# Rattus norvegicus Mavs Mitochondrial antiviral-signaling protein

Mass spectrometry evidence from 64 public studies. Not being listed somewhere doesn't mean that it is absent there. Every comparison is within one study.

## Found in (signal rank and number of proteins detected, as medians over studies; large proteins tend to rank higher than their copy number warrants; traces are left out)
left ventricle | no. 640 of 5400 (1 study)
muscle | no. 360 of 1400 (1 study)
blood | no. 360 of 1400 (1 study)
submandibular gland | no. 710 of 4700 (1 study)
right atrium | no. 840 of 5700 (1 study)
right ventricle | no. 860 of 5300 (1 study)
Sertoli cells | no. 800 of 4400 (1 study)
left atrium | no. 900 of 5600 (1 study)
heart left ventricle | no. 870 of 3300 (4 studies, 700 to 1200)
heart ventricle | no. 770 of 2100 (1 study)
heart | no. 950 of 3100 (12 studies, middle half 820 to 1400)
prostate | no. 1100 of 3900 (1 study)
atrial cardiomyocytes | no. 1400 of 4400 (1 study)
lung | no. 1900 of 7600 (2 studies, 1500 to 2300)
kidney tubules | no. 1700 of 5900 (1 study)
bone marrow mesenchymal stromal cells | no. 2000 of 7300 (1 study)
glomerulus | no. 1800 of 6200 (1 study)
neurointermediate lobe of pituitary | no. 2100 of 7400 (2 studies)
kidney | no. 1500 of 4000 (4 studies, 1200 to 1700)
skeletal muscle | no. 1300 of 2600 (2 studies, 1200 to 1300)
liver | no. 1500 of 3400 (9 studies, middle half 1200 to 1700)
NR8383 cells | no. 2000 of 6000 (1 study)
cultured neuronal cells | no. 2100 of 6300 (1 study)
cerebellum molecular layer | no. 2000 of 5100 (1 study)
cardiomyocytes | no. 1700 of 3500 (4 studies, 860 to 2800)
testis | no. 1900 of 4200 (2 studies, 1300 to 2500)
cerebellar white matter | no. 2200 of 4900 (1 study)
INS-1 832/13 cells | no. 1900 of 3200 (1 study)
trigeminal ganglion | no. 2300 of 4800 (1 study)
spinal cord | no. 2600 of 5500 (4 studies, 1800 to 4600)
hippocampus | no. 2900 of 6800 (4 studies, 2000 to 3000)
spermatocytes | no. 2300 of 4300 (1 study)
primitive heart tube | no. 3100 of 7100 (1 study)
frontal cortex | no. 3000 of 6700 (1 study)
medial amygdala | no. 2500 of 4500 (1 study)
medial prefrontal cortex | no. 2600 of 4500 (1 study)
INS-1E cells | no. 3900 of 10000 (1 study)
PC12 cells | no. 2500 of 3900 (1 study)
INS-1 cells | no. 3200 of 5000 (1 study)
heart primordium | no. 4200 of 7200 (1 study)

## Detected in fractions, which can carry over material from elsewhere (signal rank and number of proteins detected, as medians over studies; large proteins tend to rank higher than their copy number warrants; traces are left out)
liver, microsomes | no. 1300 of 5400 (1 study)
L6 myoblasts, membranes | no. 1400 of 6200 (1 study)
INS-1E cells, membranes | no. 2200 of 9300 (1 study)

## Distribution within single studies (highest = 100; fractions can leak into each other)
heart 100, liver 52, skeletal muscle 45, kidney 34, down to brain 10
kidney 100, skeletal muscle 93, lung 44, testis 43
fractions of INS-1E cells: membranes 100, whole 44, nucleus 36, cytoplasm 13

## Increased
3 days of differentiation vs undifferentiated myoblasts — membrane-enriched fraction of rat L6 myoblast cell line differentiated into myotubes — 1.3x (n=3)
7-day myotubes vs undifferentiated myoblasts — membrane-enriched fraction of rat L6 myoblast cell line differentiated into myotubes — 1.3x (n=3)

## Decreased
Tbx18 transduction vs GFP transduction — neonatal rat ventricular myocytes in culture — 1.7x (n=5)

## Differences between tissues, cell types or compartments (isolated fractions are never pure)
defect callus with scaffold vs contralateral bone, diabetic rats, 21 days — femoral bone tissue of rats — 1.7x higher (n=4)
cytoplasm vs total lysate — Rattus norvegicus INS-1E cells — 4.3x lower (n=3)
membrane fraction vs total lysate — Rattus norvegicus INS-1E cells — 1.8x higher (n=3)
kidney vs lung — Rattus norvegicus — 3.2x higher (n=8, technical repeats)
left atrium vs left ventricle — heart tissue of rats — 1.9x lower (n=3)
lung vs kidney — Rattus norvegicus — 2.4x lower (n=4)
skeletal muscle vs liver, both fresh frozen — Rattus norvegicus — 2.9x higher (n=4)
testis vs liver, both fresh frozen — Rattus norvegicus — 1.7x lower (n=4)
testis vs kidney — Rattus norvegicus — 2.3x lower (n=4)